== LRRC57 (Leucine-rich repeat-containing protein 57) in Macaca mulatta ==

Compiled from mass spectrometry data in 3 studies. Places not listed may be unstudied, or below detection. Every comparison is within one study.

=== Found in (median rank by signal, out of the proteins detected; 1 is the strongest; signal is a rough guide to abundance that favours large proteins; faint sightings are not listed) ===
* hippocampus | rank 670 of 5800 (1 study)
* frontal pole | rank 1000 of 6000 (1 study)
* seminal plasma | rank 540 of 1600 (1 study)
* supramarginal gyrus | rank 1100 of 6200 (1 study)
* superior temporal gyrus | rank 1200 of 6000 (1 study)
* lung | rank 1400 of 6200 (1 study)
* pituitary gland | rank 1900 of 7200 (1 study)
* hypothalamus | rank 1900 of 6100 (1 study)
* entorhinal cortex | rank 880 of 1300 (1 study)
* kidney | rank 1900 of 5900 (1 study)
* carotid artery | rank 2000 of 4500 (1 study)
* adrenal gland | rank 2500 of 7100 (1 study)
* cecum | rank 2600 of 6500 (1 study)
* pancreas | rank 2400 of 5300 (1 study)
* thyroid gland | rank 2400 of 5000 (1 study)
* fallopian tube | rank 2900 of 6400 (1 study)
* thymus | rank 3100 of 6800 (1 study)
* skin of back | rank 2700 of 5300 (1 study)
* facial skin | rank 2200 of 3400 (1 study)
* stomach | rank 3200 of 6600 (1 study)
* spleen | rank 3300 of 6400 (1 study)
* uterus | rank 2900 of 4800 (1 study)
* ileocecum | rank 3200 of 5300 (1 study)
* aortic arch | rank 3200 of 4800 (1 study)
* liver | rank 3300 of 4900 (1 study)
* duodenum | rank 3700 of 5900 (1 study)